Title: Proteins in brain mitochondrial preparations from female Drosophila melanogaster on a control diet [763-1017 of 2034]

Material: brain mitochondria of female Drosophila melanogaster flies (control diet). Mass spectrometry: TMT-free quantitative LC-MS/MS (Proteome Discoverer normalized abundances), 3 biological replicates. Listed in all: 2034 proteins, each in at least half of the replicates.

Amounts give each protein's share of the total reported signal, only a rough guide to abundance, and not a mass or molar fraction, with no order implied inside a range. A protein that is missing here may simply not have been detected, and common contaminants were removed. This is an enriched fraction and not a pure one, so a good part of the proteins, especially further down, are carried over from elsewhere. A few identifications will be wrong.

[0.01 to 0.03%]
symbol	accession	name
15010468	Q9VLM9	Haloacid dehalogenase-like hydrolase domain-containing protein 2
38C.55	Q9VIM0	Lysosomal Pro-X carboxypeptidase
Abp1	Q9VU84	Drebrin-like protein
Ak1	Q8IQG9	Adenylate kinase 1
alpha-Cat	P35220	Catenin alpha
alphaCOP	Q9W0B8	Coatomer subunit alpha
alt	Q960Y8	Aluminum tubes, isoform G
anon-WO0172774.138	Q9VSC5	GM09977p
Anp32a	Q9V895	Acidic leucine-rich nuclear phosphoprotein 32 family member A
AP-2sigma	Q9VDC3	AP complex subunit sigma
ApepP	Q9VJG0	Xaa-Pro aminopeptidase ApepP
aralar1	A0A0B4KHW3	Aralar1, isoform F
Arpc2	Q9VIM5	Actin-related protein 2/3 complex subunit 2
Ars2	Q9V9K7	Serrate RNA effector molecule homolog
babos	Q9W258	Babos, isoform A
Bap55	Q7K012	Brahma associated protein 55kD
BcDNA:RH09070	Q9W4U2	RH09070p
bchs	Q9VML2	Blue cheese
BEST:CK00496	Q9VRP2	Uncharacterized protein, isoform A
BEST:GH22856	Q9W2H8	4-alpha-glucanotransferase
betaCOP	P45437	Coatomer subunit beta
Caf1-55	Q24572	Chromatin assembly factor 1 p55 subunit
CaMKI	Q7JMV3	Calcium/calmodulin dependent protein kinase I
Cdc42	P40793	Cdc42 homolog
Cdep	A8JQT5	Moesin/ezrin/radixin homolog 1
CG12852	CG12852	Uncharacterized protein, isoform G
CG14091	CG14091	Uncharacterized protein, isoform E
CG31808-RC	CG31808-RC	GEO02462p1
CG3950	M9PDW8	Uncharacterized protein, isoform T
CG5364	Q76NQ0	Dolichyl-diphosphooligosaccharide--protein glycosyltransferase subunit 1
CG8446-RE	CG8446-RE	FI15226p1
Clc	Q9VWA1	Clathrin light chain
ClpP	Q9VKY3	ATP-dependent Clp protease proteolytic subunit
Col4a1	P08120	Collagen alpha-1(IV) chain
cpb	P48603	F-actin-capping protein subunit beta
cpo	Q01617	Protein couch potato
Cpsf5	Q0E8G6	Cleavage and polyadenylation specificity factor subunit 5
CT19169	CT19169	GH09241p
CT9987	Q9W0J9	GH07301p
Dbp80	O61305	DEAD-box helicase Dbp80
dj-1beta	Q9VA37	Protein dj-1beta
Dmel\CG10226	Q9VRW2	Uncharacterized protein, isoform A
Dmel\CG10527	Q9W2M4	Farnesoic acid O-methyl transferase domain-containing protein
Dmel\CG11811	Q9VTB3	Guanylate kinase
Dmel\CG11883	A8DY95	Uncharacterized protein, isoform C
Dmel\CG12065	Q8MRM6	GH15213p
Dmel\CG13220	Q6NP72	GEO09659p1
Dmel\CG1354	A0A4D6K4F6	Obg-like ATPase 1
Dmel\CG17121	Q9VCR9	RH48101p
Dmel\CG2269	A1Z847	Uncharacterized protein, isoform B
Dmel\CG30069	A1Z9M5	SAXO downstream of blistered
Dmel\CG32017	Q8IM93	FI18814p1
Dmel\CG4829	Q7KUX2	Uncharacterized protein, isoform B
Dmel\CG5068	Q95R98	Protein phosphatase methylesterase 1
Dmel\CG6218	Q9VF86	GlcNAc kinase
Dmel\CG6983	Q9VSK4	Adipose-secreted signaling protein
Dmel\CG7956	Q0KI33	Spermathreecae, isoform F
Dmel\CG7997	Q7K127	Alpha-galactosidase
Dmel\CG8187	Q7K1W5	LD35843p
Dmel\CG8500	Q9VH66	FI18258p1
Dmel\CG8768	Q8T0N5	GH17516p
Dmel\CG8861	Q9VHF9	Uncharacterized protein, isoform B
Dmel\CG9331	Q8SZU0	Glyoxylate reductase/hydroxypyruvate reductase
Dmel\CG9577	Q9W5W8	Delta(3,5)-Delta(2,4)-dienoyl-CoA isomerase, mitochondrial
Dmel\CG9812	Q9W1Q4	Uncharacterized protein, isoform D
Dmel\CG9813	A0A0B4KFY8	Uncharacterized protein, isoform G
Dmel\CG9896	Q9W1W4	RE45066p
DnaJ-1	Q24133	DnaJ protein homolog 1
dod	P54353	Putative peptidyl-prolyl cis-trans isomerase dodo
Drat	Q961L4	Death resistor Adh domain containing target, isoform C
Dscam1	A1Z6X2	Down syndrome cell adhesion molecule 1, isoform E
Dscam2	M9PEK5	Down syndrome cell adhesion molecule 2, isoform P
Dsp1	B7Z0Z0	Dorsal switch protein 1, isoform F
Eb1	Q7JZD3	isoform A
EG:22E5.5	Q960D4	SD06560p
eIF1A	Q9VEA1	Eukaryotic translation initiation factor 4C
eIF3b	Q0E940	Eukaryotic translation initiation factor 3 subunit B
eIF3c	A1ZAX1	Eukaryotic translation initiation factor 3 subunit C
eIF3d1	Q9VCK0	Eukaryotic translation initiation factor 3 subunit D-1
eIF4G1	A8DZ29	Eukaryotic translation initiation factor 4G1, isoform B
endos	Q9VUB8	Endosulfine, isoform A
EP(3)3622	Q9VU13	LD45603p
eRF3	Q9VK85	Eukaryotic translation release factor 3, isoform A
ERp44	Q95TL8	Endoplasmic reticulum protein 44, isoform A
euc	A0A0B4K7H3	Eucalyptus, isoform B
Fdx2	Q8SZA8	Adrenodoxin-like protein 2, mitochondrial
FeCh	Q9V9S8	Ferrochelatase, mitochondrial
Fim	Q8IQZ7	FI19014p1
fs(1)h	M9PJC7	Female sterile (1) homeotic, isoform G
Gart	P00967	Trifunctional purine biosynthetic protein adenosine-3
Ge-1	Q9VKK1	Enhancer of mRNA-decapping protein 4 homolog
gish	A0A0B4KHL4	Gilgamesh, isoform L
GluProRS	P28668	Bifunctional glutamate/proline--tRNA ligase
grsm	A0A0C4FEI8	Granny smith, isoform F
GstZ2	Q9VHD2	Probable maleylacetoacetate isomerase 2
Hem	P55162	Membrane-associated protein Hem
heph	A0A0B4K6W9	Hephaestus, isoform Y
Hex-C	Q7JYW9	Phosphotransferase
hig	Q09101	Locomotion-related protein Hikaru genki
His1	P02255	Histone H1
hoe1	Q9VR47	FI04465p
hook	Q24185	Protein hook
Hrb87F	P48810	Heterogeneous nuclear ribonucleoprotein 87F
HspB8	Q8IQW5	RE23625p
Ide	P22817	Insulin-degrading enzyme
ine	Q9VR07	Sodium- and chloride-dependent GABA transporter ine
Kr-h2	Q9V447	Krueppel homolog 2
kst	A8JNJ6	Karst, isoform E
l(2)k09913	Q7K274	LD15586p
L2HGDH	Q9VJ28	L-2-hydroxyglutarate dehydrogenase, mitochondrial
LamC	Q03427	Lamin-C
LManII	Q8IPB7	Alpha-mannosidase
lwr	Q7KNM2	Dorsal interacting protein 4
MESK2	Q9I7V7	Misexpression suppressor of KSR 2, isoform B
mge	Q9VZL1	Mitochondrial import receptor subunit TOM22 homolog
mgl	A8JTM7	Megalin, isoform A
Mgtor	A1Z8P9	Nucleoprotein TPR
Mlp60A	P53777	Muscle LIM protein 1
Mo25	P91891	Protein Mo25
Mppa	Q7K3W2	Mitochondrial-processing peptidase subunit alpha
MSBP	Q9VXM4	LD12946p
Naa15-16	Q9VWI2	N(Alpha)-acetyltransferase 15/16, isoform A
Nap1	Q9W1G7	LD21576p
Naus	Q8SX68	CTTNBP2 N-terminal-like protein
Ncc69	M9PI37	Sodium chloride cotransporter 69, isoform E
ND-13B	Q9VTB4	NADH dehydrogenase (Ubiquinone) 13 kDa B subunit
ND-B17.2	Q9VQD7	NADH dehydrogenase [ubiquinone] 1 alpha subcomplex subunit 12
ND-MWFE	A8DYC5	Complex I-MWFE
nebu	Q9VU17	HL01062p
Nipsnap	Q9VXK0	Protein NipSnap
nito	Q7KMJ6	RNA-binding protein spenito
nrv2	Q24048	Sodium/potassium-transporting ATPase subunit beta-2
Nup214	Q9W1X4	Nuclear pore complex protein Nup214
nwk	X2JAU8	Protein nervous wreck
Obp56e	Q7K088	GEO08224p1
p47	Q7K3Z3	NSFL1 cofactor p47
P5cr	Q9V3F8	Pyrroline-5-carboxylate reductase
Patj	Q9NB04	Patj homolog
Pcmt	Q27869	Protein-L-isoaspartate(D-aspartate) O-methyltransferase
Pde1c	B7YZV2	Phosphodiesterase
Pde6	A0A0B4KFZ3	Phosphodiesterase
pdgy	Q9VXZ8	Luciferin 4-monooxygenase
Pdxk	Q7KUC2	Pyridoxal kinase
pepCG10602	pepCG10602	Leukotriene A(4) hydrolase
PIP5K59B	Q0E8Y1	Phosphatidylinositol 4-phosphate 5-kinase at 59B, isoform I
PMCA	Q9V4C7	Calcium-transporting ATPase
Pp1-87B	P12982	Serine/threonine-protein phosphatase alpha-2 isoform
Pp1alpha-96A	P48461	Serine/threonine-protein phosphatase alpha-1 isoform
Pp2B-14D	Q27889	Serine/threonine-protein phosphatase 2B catalytic subunit 2
Ppcs	E2QD26	Phosphopantothenoylcysteine synthetase, isoform C
Prosalpha2	P40301	Proteasome subunit alpha type-2
Psat	Q9VAN0	Phosphoserine aminotransferase
Ptpmeg2	Q9W323	Tyrosine-protein phosphatase non-receptor type 9
QIL1	Q9VVH3	MICOS complex subunit MIC13 homolog QIL1
qkr58E-1	Q9W255	GH05812p
qkr58E-2	Q9W254	Quaking related 58E-2, isoform A
Rab6	O18334	Ras-related protein Rab6
Rab7	O76742	Ras-related protein Rab7
Rap1	P08645	Ras-related protein Rap1
Rbp1-like	M9MS48	isoform B
rdgB	M9PEJ5	Retinal degeneration B, isoform J
rdhB	Q9VD30	GH05294p
RhoGDI	Q9VW59	Rho GDP-dissociation inhibitor 3
Roe1	P48604	GrpE protein homolog, mitochondrial
RpL13A	Q9VNE9	Large ribosomal subunit protein uL13
RpL17	Q9W3W8	Large ribosomal subunit protein uL22
RpL36	P49630	Large ribosomal subunit protein eL36
RpL36A	Q9VLT7	IP17351p
Rpn7	Q9V3G7	26S proteasome non-ATPase regulatory subunit 6
Rpn9	Q7KMP8	26S proteasome non-ATPase regulatory subunit 13
Rsf1	Q8SYR3	RE39606p
Sap47	A0A4D6K1Y5	Synapse-associated protein 47kD, isoform L
SCAR	F2FB81	Wiskott-Aldrich syndrome protein family member
SdhC	Q9VGS3	Succinate dehydrogenase cytochrome b560 subunit, mitochondrial
sds22	Q9VEK8	GH07711p
Sec13	Q9V3J4	Protein SEC13 homolog
Sfxn1-3	Q9VN13	Sideroflexin-1-3
shep	Q8MSV2	Protein alan shepard
SkpA	O77430	GEO01111p1
slf	Q8SZK9	HL04814p
SmB	Q05856	Small nuclear ribonucleoprotein-associated protein B
Sms	X2JB05	Spermine synthase, isoform C
sn	Q24524	Protein singed
Snap24	Q9VH76	Synaptosomal-associated protein
sNPF	Q9VIQ0	Short neuropeptide F
SNRPG	Q9VXE0	Probable small nuclear ribonucleoprotein G
Snx6	M9NDI3	Sorting nexin 6, isoform B
Spn43Ab	A1Z6V5	FI01422p
SPoCk	A0A4D6K506	Calcium-transporting ATPase
Srlp	Q9VG69	LP03547p
SsRbeta	Q9VUZ0	Translocon-associated protein subunit beta
Stam	Q9XTL2	Jak pathway signal transduction adaptor molecule
Stoml2	Q9W1F7	IP15825p
svr	P42787	Carboxypeptidase D
sxc	Q7KJA9	Protein O-GlcNAc transferase
Syp	A0A0B4KHT5	Syncrip, isoform J
Tmem214	Q9VKM7	AT01533p
Tom20	Q95RF6	LD34461p
Trap1	A1Z6L9	Heat shock protein 75 kDa, mitochondrial
trsn	Q7JVK6	Component 3 of promoter of RISC
Tsp66E	Q9V3E5	Tetraspanin
Tsp96F	A0A0B4KH03	Tetraspanin
Ttc7	Q7KN74	Tetratricopeptide repeat domain 7, isoform A
tutl	A0A0S0WJJ4	Turtle, isoform J
TyrRS	Q9VV60	Tyrosine--tRNA ligase
Ubqn	Q9VWD9	Ubiquilin-like protein
und	Q9VL89	Methionine aminopeptidase 2
UQCR-11	A8Y535	Cytochrome b-c1 complex subunit 6
Usp14	Q9VKZ8	Ubiquitin carboxyl-terminal hydrolase
Usp7	Q9VYQ8	Ubiquitin carboxyl-terminal hydrolase 7
ValRS	A0A0B4KF06	Valyl-tRNA synthetase
VGAT	A1Z9M6	Vesicular GABA transporter
Vha100-1	Vha100-1	V-type proton ATPase subunit a
Vps29	Q9VPX5	Vacuolar protein sorting-associated protein 29

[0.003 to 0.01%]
gene	accession	description
Acp65Aa	P91941	Adult cuticle protein 65Aa
AsnRS	Q9V434	Asparagine--tRNA ligase
AspRS	Q7K0E6	Aspartate--tRNA ligase, cytoplasmic
BcDNA.GH02439	Q9Y164	BcDNA.GH02439
BcDNA:RE30346	Q9VCD9	Uncharacterized protein, isoform C
CG13621	CG13621	BolA-like protein DDB_G0274169
ChT	Q9VE46	High-affinity choline transporter 1
cindr	Q9VA36	CIN85 and CD2AP related, isoform C
DCTN1-p150	P13496	Dynactin subunit 1
Ddc	P05031	Aromatic-L-amino-acid decarboxylase
Dic1	Q9Y166	BcDNA.GH02431
Dmel\CG7322	Q9VWP2	RH57257p
drk	Q08012	Growth factor receptor-bound protein 2
Egm	Q5U117	Complex I assembly factor Egm, mitochondrial
EMC1	Q9VHY6	ER membrane protein complex subunit 1
fbp	A0A0U1RVK6	Fructose-bisphosphatase
flw	Q8T0U6	Serine/threonine-protein phosphatase
Gat	Q9V4E7	Transporter
GS	M9NFH8	Uncharacterized protein, isoform F
GstE3	A1ZB68	FI01423p
Lac	Q24372	Lachesin
mGluR	P91685	Metabotropic glutamate receptor
ND-15	Q7K1C0	Complex I-15 kDa
Npc2h	Q9VA41	GEO08227p1
Nrx-IV	Q8IQH0	FI12817p
Pfdn1	Q9VMH8	GEO07746p1
pont	Q9VH07	RuvB-like helicase 1
pr	P48611	6-pyruvoyl tetrahydrobiopterin synthase
Prosbeta3	Q9XYN7	Proteasome subunit beta type-3
Q9VM18	Q9VM18	Trehalose 6-phosphate phosphatase
qm	Q9VS54	Quemao, isoform A
Sec23	Q9VNF8	Protein transport protein SEC23
Sec31	A0A0B4LEZ1	Secretory 31, isoform D
Sf3b3	Q9W0M7	Splicing factor 3B subunit 3
smp-30	H8F4T3	Regucalcin
snRNP-U1-70K	P17133	U1 small nuclear ribonucleoprotein 70 kDa
Sxl	M9PGK6	Sex lethal, isoform X
Syt7	Q9V4C4	Synaptotagmin 7, isoform A
TfIIS	P20232	Transcription elongation factor S-II
Tsp5D	M9PDV2	Tetraspanin
Urod	Q9V595	Uroporphyrinogen decarboxylase